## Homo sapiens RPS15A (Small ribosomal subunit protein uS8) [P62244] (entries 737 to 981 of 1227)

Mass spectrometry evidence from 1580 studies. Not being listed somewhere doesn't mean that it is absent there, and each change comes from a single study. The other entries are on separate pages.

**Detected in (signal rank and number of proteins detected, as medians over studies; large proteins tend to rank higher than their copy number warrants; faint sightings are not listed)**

MO3.13 cells | no. 610 of 2000 (3 studies, 110 to 1100)
duodenum | no. 500 of 1300 (2 studies, 410 to 590)
placenta | no. 560 of 1600 (3 studies, 380 to 640)
UPMM2 cells | no. 760 of 3000 (1 study)
thrombus | no. 670 of 2300 (1 study)
dorsal subventricular zone | no. 390 of 770 (1 study)
endometrial stromal cells | no. 500 of 1300 (1 study)
left ventricle | no. 1000 of 5000 (5 studies, 710 to 1500)
SKOV3-IP1 cells | no. 1100 of 6300 (1 study)
AsPC-1 cells | no. 910 of 4000 (3 studies, 380 to 940)
adipose tissue mast cells | no. 790 of 3000 (1 study)
TT cells | no. 1300 of 8100 (1 study)
naive pluripotent stem cells | no. 960 of 4300 (1 study)
skeletal muscle | no. 680 of 2200 (15 studies, middle half 580 to 940)
heart | no. 770 of 2800 (5 studies, 360 to 1100)
anus | no. 740 of 2600 (1 study)
blood neutrophils | no. 920 of 3800 (9 studies, middle half 750 to 1000)
Hs 578T cells | no. 1100 of 5600 (2 studies, 400 to 1800)
monocyte-derived mature dendritic cells (Homo sapiens with Human alphaherpesvirus 1) | no. 940 of 3900 (1 study)
retinal pigment epithelium | no. 1300 of 7100 (1 study)
appendix | no. 680 of 2000 (1 study)
A549 cells (Homo sapiens with Influenza B virus) | no. 1100 of 5300 (1 study)
cerebral cortex | no. 1000 of 4600 (6 studies, 280 to 1200)
prostate | no. 760 of 2500 (3 studies, 280 to 880)
adipocytes | no. 920 of 3700 (2 studies, 730 to 1100)
T-ALL cells | no. 1100 of 4800 (2 studies, 510 to 1600)
intestine | no. 740 of 2400 (2 studies, 200 to 1300)
prostate tumor xenograft | no. 590 of 1500 (1 study)
cartilage chondrocytes | no. 860 of 3100 (1 study)
gingival crevicular fluid (Homo sapiens with microbial community) | no. 770 of 2500 (1 study)
blood | no. 910 of 3400 (1 study)
VM-Cub-1 cells | no. 770 of 2400 (1 study)
visceral adipose tissue | no. 760 of 2400 (2 studies, 660 to 870)
SW1990 cells | no. 1300 of 7000 (1 study)
skin mast cells | no. 860 of 2900 (1 study)
pancreatic tumor stroma | no. 710 of 1900 (1 study)
decidua | no. 710 of 1900 (1 study)
tear fluid | no. 850 of 2700 (6 studies, 510 to 1100)
brain | no. 1100 of 4700 (5 studies, 190 to 2300)
SW480 and SW620 cells | no. 990 of 3700 (1 study)
lung airway cells | no. 630 of 1500 (1 study)
liver spheroids | no. 1000 of 3700 (2 studies, 540 to 1500)
skeletal muscle fibers | no. 780 of 2100 (6 studies, 430 to 1100)
drain fluid | no. 650 of 1500 (1 study)
skin-derived mast cells | no. 1100 of 4100 (1 study)
colon submucosa/wall | no. 940 of 3000 (1 study)
colon mucosa | no. 1100 of 3700 (4 studies, 520 to 1700)
alveoli | no. 660 of 1400 (1 study)
occipital artery | no. 1200 of 4200 (1 study)
alveolar type 2 epithelial cells | no. 910 of 2600 (1 study)
HFF cells infected with parasites (Toxoplasma gondii with Homo sapiens) | no. 1100 of 4000 (1 study)
hepatocyte-like cells | no. 1000 of 3300 (1 study)
type 1 skeletal muscle fibers | no. 780 of 1900 (1 study)
kidney cortex | no. 1200 of 4600 (2 studies, 980 to 1500)
testis | no. 1100 of 3900 (2 studies, 280 to 2000)
CHME3 cells | no. 1100 of 3800 (1 study)
perirhinal cortex | no. 1300 of 4900 (1 study)
follicular fluid | no. 570 of 980 (1 study)
right atrium | no. 1300 of 5200 (2 studies)
nasal mucosa | no. 900 of 2400 (2 studies, 570 to 1200)
aortic valve | no. 1100 of 3800 (1 study)
retina | no. 1200 of 4100 (2 studies, 870 to 1500)
prefrontal cortex | no. 1300 of 5000 (2 studies, 760 to 1900)
synovial fibroblasts | no. 1200 of 4100 (2 studies, 930 to 1400)
subplate | no. 540 of 830 (1 study)
sensorimotor cortex | no. 1100 of 3200 (1 study)
SUIT-2.028 cells | no. 800 of 1700 (1 study)
frontal cortex | no. 1200 of 3900 (4 studies, 810 to 2000)
middle temporal gyrus | no. 1100 of 3200 (1 study)
HEK293T cells (Homo sapiens with Human immunodeficiency virus 2) | no. 560 of 820 (1 study)
urothelial tumoroids | no. 1200 of 3800 (1 study)
femoral artery | no. 1200 of 3600 (1 study)
NB4 cells | no. 1400 of 4900 (2 studies, 430 to 2300)
type 2 skeletal muscle fibers | no. 860 of 1900 (1 study)
fibroblasts (Homo sapiens with Murine respirovirus) | no. 1700 of 7300 (1 study)
myospheres | no. 1000 of 2500 (1 study)
intervertebral disc | no. 750 of 1400 (1 study)
muscle-tendon tissue | no. 1100 of 3000 (1 study)
left atrium | no. 1500 of 5300 (1 study)
left ventricle myocardium | no. 1100 of 2800 (1 study)
iPSC-derived retinal pigment epithelium | no. 1800 of 7600 (1 study)
uterine fluid | no. 1000 of 2400 (1 study)
right atrial appendage | no. 1300 of 3900 (1 study)
PANC-1 and stellate cell co-culture | no. 1000 of 2200 (1 study)
neutrophils | no. 1200 of 3000 (4 studies, 1100 to 1500)
coronary artery smooth muscle cells | no. 1300 of 3700 (2 studies, 740 to 1900)
oocytes | no. 960 of 1900 (1 study)
cerebellum | no. 1300 of 3700 (4 studies, 650 to 1800)
brown adipocytes | no. 1200 of 3100 (1 study)
B cells | no. 1200 of 2900 (3 studies, 450 to 3000)
internal thoracic artery endothelial cells | no. 1200 of 3000 (1 study)
sputum | no. 1100 of 2600 (1 study)
heart left ventricle | no. 1200 of 3100 (5 studies, 1000 to 1500)
urothelial tumor cells | no. 1400 of 3700 (1 study)
cultured breast cell line | no. 1900 of 6900 (1 study)
kidney tubulointerstitium | no. 1900 of 6800 (1 study)
parietal cortex | no. 1400 of 3700 (1 study)
surgical drain fluid | no. 970 of 1700 (1 study)
MDA-MB-435 cells | no. 1100 of 2000 (1 study)
seminal vesicle | no. 1000 of 1800 (1 study)
left atrial appendage | no. 1200 of 2200 (1 study)
intervertebral disc (Homo sapiens with Mycobacterium tuberculosis) | no. 930 of 1400 (1 study)
temporal lobe | no. 1500 of 3800 (1 study)
cervical squamous cell carcinoma cells | no. 2000 of 6300 (1 study)
451Lu cells | no. 1600 of 4000 (1 study)
Patu-T cells | no. 1300 of 2800 (1 study)
white matter | no. 1500 of 3600 (3 studies, 970 to 2600)
kidney tubules | no. 1800 of 5000 (1 study)
ocular surface | no. 1000 of 1600 (1 study)
occipital cortex | no. 1600 of 3800 (1 study)
RC-K8 cells | no. 2400 of 7800 (1 study)
motor cortex | no. 1500 of 3000 (1 study)
bone marrow stromal cells | no. 1500 of 2800 (2 studies, 730 to 2200)
pancreatic cancer cell lines | no. 1600 of 3500 (1 study)
soleus muscle | no. 1900 of 4700 (2 studies, 760 to 3100)
hippocampus | no. 1900 of 4800 (3 studies, 800 to 2600)
MCF7-TR cells | no. 1600 of 3100 (1 study)
iris | no. 1600 of 2800 (1 study)
ABC-1 cells | no. 1800 of 3300 (1 study)
HBLAK cells | no. 1600 of 2400 (1 study)
LM2 cells | no. 2900 of 7400 (1 study)
dorsolateral prefrontal cortex | no. 1800 of 2800 (1 study)
premotor cortex | no. 2300 of 3700 (1 study)
JJN-3 cells | no. 3500 of 8400 (1 study)
pluripotent stem cell-derived neurons | no. 2500 of 4100 (1 study)
NCI-H929 cells | no. 3700 of 8500 (1 study)
mammary epithelial and breast cancer cell lines | no. 2700 of 4300 (1 study)
NALM-6 cells | no. 3800 of 8100 (1 study)
OCI-Ly1 cells | no. 4700 of 7900 (1 study)

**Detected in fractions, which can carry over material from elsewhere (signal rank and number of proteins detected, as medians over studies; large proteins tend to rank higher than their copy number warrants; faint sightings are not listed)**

IMR-90 cells, insoluble fraction | no. 20 of 7300 (1 study)
HEK293F cells, sucrose cushion pellet | no. 15 of 2000 (1 study)
RT4 cells, amyloid fraction | no. 28 of 1300 (1 study)
melanoma cells, 40S ribosomal subunits | no. 21 of 460 (1 study)
T24 cells, extracellular matrix | no. 30 of 880 (1 study)
HEK293F cells, microsomes | no. 67 of 3500 (1 study)
HT-1197 cells, amyloid fraction | no. 46 of 1500 (1 study)
mammary epithelial cells, ribosomes | no. 36 of 880 (1 study)
BLaER1 cells, chromatin | no. 84 of 4800 (1 study)
HEK293 cells, polysome fractions 11-20 | no. 59 of 2300 (1 study)
ARH-77 cells, cell surface | no. 67 of 2500 (1 study)
HEK293F cells, cytosol | no. 73 of 2900 (1 study)
MCF7 cells, cytosol | no. 39 of 810 (1 study)
BEAS-2B cells, cytoplasm | no. 85 of 3800 (1 study)
umbilical vein endothelial cells, mitochondria (Homo sapiens with Acinetobacter baumannii) | no. 71 of 2600 (1 study)
foreskin fibroblasts, cytoplasm | no. 110 of 5900 (1 study)
HEK293F cells, cytoplasm | no. 110 of 5700 (1 study)
HEK293 cells, polysome fractions 9-10 | no. 76 of 2900 (1 study)
L363 cells, cell surface | no. 78 of 3000 (1 study)
EBV B lymphoblastoid cells, cell surface | no. 79 of 2700 (1 study)
myeloma plasma cells, cell surface | no. 72 of 2000 (1 study)
virions (Zaire ebolavirus with Homo sapiens) | no. 96 of 3300 (1 study)
NGP cells, plasma membrane | no. 130 of 5500 (1 study)
AC16 cells, extracellular vesicles | no. 79 of 2000 (1 study)
melanoma cells, 80S monosomes | no. 29 of 250 (1 study)
metastatic melanoma tissue, extracellular vesicles | no. 150 of 6000 (1 study)
RS4;11 cells, cell surface | no. 100 of 2600 (1 study)
BV-173 cells, cell surface | no. 98 of 2500 (1 study)
AGS cells, extracellular vesicles (Homo sapiens with Helicobacter pylori) | no. 79 of 1600 (1 study)
HEK293 cells, cytosol | no. 120 of 3500 (1 study)
UM-UC-3 cells, extracellular matrix | no. 53 of 650 (1 study)
Expi293F cells, ribosomes | no. 42 of 410 (1 study)
iPSC-derived cardiac fibroblast matrix, decellularized extracellular matrix | no. 160 of 5700 (1 study)
KOPN-8 cells, cell surface | no. 97 of 2100 (1 study)
engineered vascular tissue, ECM-enriched extract (guanidine) | no. 190 of 7800 (1 study)
HEK293 cells, Sarkosyl-soluble fraction | no. 130 of 3300 (1 study)
foreskin fibroblasts, nucleus | no. 150 of 4500 (1 study)
melanoma cells, 60S ribosomal subunits | no. 33 of 200 (1 study)
Huh7 cells, polysomes (Homo sapiens with Zika virus) | no. 74 of 960 (1 study)
endothelial cells, extracellular vesicles | no. 81 of 1100 (1 study)
Huh7 cells, polysomes (Homo sapiens with Poliovirus) | no. 79 of 990 (1 study)
REH cells, cell surface | no. 120 of 2300 (1 study)
RPMI 8226 cells, cell surface | no. 140 of 2900 (2 studies)
TOM-1 cells, cell surface | no. 120 of 2300 (1 study)
Huh7 cells, polysomes | no. 80 of 990 (1 study)
SUP-B15 cells, cell surface | no. 120 of 2300 (1 study)
AMO-1 cells, cell surface | no. 140 of 2600 (3 studies, 72 to 140)
MM.1S cells, cell surface | no. 140 of 2900 (1 study)
apoptotic bodies, extracellular vesicles | no. 130 of 2200 (1 study)
U2OS cells, microtubule-enriched residue | no. 140 of 2800 (1 study)
Huh7 cells, polysomes (Homo sapiens with Dengue virus) | no. 80 of 880 (1 study)
trophectoderm stem cells, nanovesicles | no. 120 of 2100 (1 study)
NCI-H358 tumoroids, extracellular matrix extract | no. 140 of 2500 (1 study)
vascular smooth muscle cells, extracellular vesicles | no. 170 of 3900 (1 study)
MT-2 cells, culture medium (Homo sapiens with human T-lymphotropic virus 1) | no. 79 of 830 (1 study)
KE-37 cells, centrosomes | no. 150 of 3000 (1 study)
AGS cells, extracellular vesicles | no. 110 of 1400 (1 study)
HEK293 cells, exported nanoparticle-condensate complexes | no. 140 of 2500 (1 study)
SEM cells, cell surface | no. 140 of 2400 (1 study)
BEL-1 cells, cell surface | no. 140 of 2300 (1 study)
kidney organoids, extracellular matrix | no. 180 of 3500 (1 study)
OMM2.5 cells, extracellular vesicles | no. 120 of 1600 (1 study)
T128 cells, cell surface | no. 160 of 2800 (1 study)
U2OS cells, chromatin | no. 180 of 3600 (2 studies, 160 to 210)
MIA PaCa-2 cells, membranes | no. 150 of 2300 (1 study)
J82 cells, extracellular matrix | no. 64 of 430 (1 study)
MDA-MB-231 cells, cytosol | no. 200 of 4200 (1 study)
Jurkat cells, extracellular vesicles | no. 210 of 4100 (2 studies, 81 to 330)
fibroblasts, organelles (Homo sapiens with Murine respirovirus) | no. 270 of 6700 (1 study)
SH-SY5Y cells, plasma membrane | no. 220 of 4600 (1 study)
16HBE14o- cells, microvesicles | no. 200 of 3800 (1 study)
HPDE6-C7 cells, cell-derived extracellular matrix | no. 81 of 570 (1 study)
HEK293T cells, microsomes | no. 280 of 6400 (1 study)
fibroblasts, organelles | no. 300 of 6700 (1 study)
substantia nigra, neuromelanin granules | no. 160 of 1800 (1 study)
A549 cells, early endosomes (Homo sapiens with Influenza A virus) | no. 330 of 7400 (1 study)
U2OS cells, nucleus | no. 190 of 2300 (2 studies, 130 to 240)
fibroblasts, ribosomes | no. 78 of 400 (1 study)
DOK cells, migrasomes | no. 190 of 2300 (1 study)
RPE-1 cells, cell-derived extracellular matrix | no. 140 of 1200 (1 study)
MDA-MB-231 cells, nucleus | no. 280 of 4600 (1 study)
engineered vascular tissue, soluble extract | no. 380 of 8100 (1 study)
U2OS cells, SDS-insoluble fraction | no. 130 of 1000 (1 study)
A549 cells, nucleus | no. 170 of 1500 (1 study)
kidney organoids, cellular fraction | no. 290 of 4100 (1 study)
16HBE14o- cells, microvesicles (Homo sapiens with Mycobacteroides abscessus) | no. 310 of 4500 (1 study)
U2OS cells, mitochondria-enriched membranes | no. 290 of 3900 (1 study)
IGR37 cells, insoluble secretome fraction | no. 96 of 420 (1 study)
HEK293F cells, nucleus | no. 340 of 5100 (1 study)
activated naive B cells, cytoplasm | no. 120 of 560 (1 study)
HIPEC cells, extracellular vesicles (Homo sapiens with Human betaherpesvirus 5) | no. 240 of 2300 (1 study)
NCCIT cells, membranes | no. 290 of 3400 (1 study)
HEK293 cells, extracellular vesicles | no. 140 of 770 (1 study)
dermal fibroblasts, extracellular matrix | no. 190 of 1400 (1 study)
H1299 cells, nuclear inclusions | no. 300 of 3300 (1 study)
brain microvascular endothelial cells, extracellular vesicles | no. 210 of 1500 (3 studies, 200 to 240)
umbilical vein endothelial cells, mitochondria | no. 280 of 2900 (1 study)
HUVEC, extracellular matrix deposit | no. 220 of 1700 (1 study)
induced pluripotent stem cells, mitochondria-enriched membranes | no. 310 of 3300 (1 study)
Jurkat cells, nucleus | no. 240 of 1900 (1 study)
SH-SY5Y cells, cell surface | no. 260 of 2300 (1 study)
HIPEC cells, extracellular vesicles | no. 260 of 2200 (1 study)
rhabdomyosarcoma cells, membranes | no. 370 of 4500 (1 study)
SW1353 cells, ribosomes | no. 110 of 360 (1 study)
fetal cortex cerebroids, cellular CHAPS-soluble fraction | no. 300 of 2700 (1 study)
16HBE14o- cells, extracellular vesicles | no. 170 of 830 (1 study)
HEK293 cells, nucleus | no. 200 of 1200 (1 study)
NB-EBC1 cells, plasma membrane | no. 410 of 5000 (1 study)
pancreatic cancer stem cells, culture medium | no. 220 of 1400 (1 study)
PNT2 cells, membranes | no. 330 of 3000 (1 study)
pancreatic cancer cells, culture medium | no. 220 of 1300 (1 study)
MCF7 cells, nucleus | no. 190 of 980 (1 study)
SK-N-AS cells, plasma membrane | no. 420 of 4400 (1 study)
fetal cortex cerebroids, soluble ECM fraction | no. 330 of 2800 (1 study)
IMR-5 cells, plasma membrane | no. 420 of 4500 (1 study)
HEK293T cells, FUS droplets | no. 310 of 2400 (1 study)